Title: Endogenous peptides in human recurrent glioblastoma 5-ALA-fluorescent periphery surgical aspirate fluid (<10 kDa fraction)

Here the material is ultrasonic aspirator (CUSA) fluid collected from the fluorescent, 5-aminolevulinic acid-positive periphery of recurrent glioblastomas, where protoporphyrin IX accumulation marks tumor cells beyond the core. The pooled fluid was filtered at 10 kDa and the filtrate analysed intact, so entries represent the precursors of endogenous peptides and fragments.

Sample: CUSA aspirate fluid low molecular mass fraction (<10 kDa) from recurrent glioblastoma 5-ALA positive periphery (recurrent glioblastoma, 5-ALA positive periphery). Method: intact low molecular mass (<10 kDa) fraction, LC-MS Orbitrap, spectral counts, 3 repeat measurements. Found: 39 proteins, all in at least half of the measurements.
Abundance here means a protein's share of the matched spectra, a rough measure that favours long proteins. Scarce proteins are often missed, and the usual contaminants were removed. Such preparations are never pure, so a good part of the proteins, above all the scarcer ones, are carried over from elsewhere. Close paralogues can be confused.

Rank	Gene	Protein id	Protein	Amount (%)	Known location
1	HBB	P68871	Hemoglobin subunit beta	37	
2	H1-4	P10412	Histone H1.4	9.6	nucleus and chromosome
3	MBP	P02686	Myelin basic protein	8	myelin membrane and nucleus
4	GFAP	P14136	Glial fibrillary acidic protein	6.5	cytoplasm
5	HBA1	P69905	Hemoglobin subunit alpha	5.9	
6	FGA	P02671	Fibrinogen alpha chain	5.3	secreted
7	VIM	P08670	Vimentin	2.5	cytoplasm and cytoskeleton
8	TMSB4X	P62328	Thymosin beta-4	2.4	cytoplasm and cytoskeleton
9	ACTB	P60709	Actin, cytoplasmic 1	1.7	cytoplasm and cytoskeleton
10	NRGN	Q92686	Neurogranin	1.5	
11	TUBA1A	Q71U36	Tubulin alpha-1A chain	1.4	cytoplasm and cytoskeleton
12	DPYSL2	Q16555	Dihydropyrimidinase-related protein 2	1.1	cytoplasm and cytosol
13	GYPA	P02724	Glycophorin-A	1.1	cell membrane
14	APOA1	P02647	Apolipoprotein A-I	1.1	secreted
15	HMGN2	P05204	Non-histone chromosomal protein HMG-17	0.99	nucleus and cytoplasm
16	BLVRB	P30043	Flavin reductase (NADPH)	0.89	cytoplasm
17	H1-5	P16401	Histone H1.5	0.89	nucleus and chromosome
18	TTR	P02766	Transthyretin	0.81	secreted and cytoplasm
19	H1-2	P16403	Histone H1.2	0.81	nucleus and chromosome
20	GAPDH	P04406	Glyceraldehyde-3-phosphate dehydrogenase	0.71	cytoplasm and cytosol
21	MARCKS	P29966	Myristoylated alanine-rich C-kinase substrate	0.71	cell membrane and cytoplasm
22	TUBB	P07437	Tubulin beta chain	0.71	cytoplasm and cytoskeleton
23	H4C1	P62805	Histone H4	0.62	nucleus and chromosome
24	H1-3	P16402	Histone H1.3	0.54	nucleus and chromosome
25	ANXA1	P04083	Annexin A1	0.45	nucleus and cytoplasm
26	GYPC	P04921	Glycophorin-C	0.45	cell membrane
27	MIF	P14174	Macrophage migration inhibitory factor	0.44	secreted and cytoplasm
28	SLC2A1	P11166	Solute carrier family 2, facilitated glucose transporter member 1	0.44	cell membrane and melanosome
29	H2BC26	Q8N257	Histone H2B type 3-B	0.36	nucleus and chromosome
30	ANK1	P16157	Ankyrin-1	0.36	cytoplasm and cytoskeleton
31	HMGA1	P17096	High mobility group protein HMG-I/HMG-Y	0.36	nucleus and chromosome
32	HMGN3	Q15651	High mobility group nucleosome-binding domain-containing protein 3	0.28	nucleus
33	H1-0	P07305	Histone H1.0	0.27	nucleus and chromosome
34	GLUL	P15104	Glutamine synthetase	0.27	cytoplasm and cytosol
35	NEFM	P07197	Neurofilament medium polypeptide	0.27	cytoplasm and cytoskeleton
36	RPS17	P08708	Small ribosomal subunit protein eS17	0.27	cytoplasm and nucleus
37	AQP4	P55087	Aquaporin-4	0.27	cell membrane and basolateral cell membrane
38	F2	P00734	Prothrombin	0.27	secreted and extracellular space
39	C3	P01024	Complement C3	0.26	secreted and cell surface

Hemoglobin beta fragments dominate, with glycophorins, ankyrin-1 and flavin reductase also pointing to red-cell content. Myelin basic protein and GFAP fragments rank close together, consistent with tumor margin mixed with surrounding brain, and plasma-derived peptides from fibrinogen alpha, apolipoprotein A-I, transthyretin and prothrombin are also present. Values are each precursor's share of the peptide spectra, not amounts, and the three replicates are repeat LC-MS runs of one pool from three patients.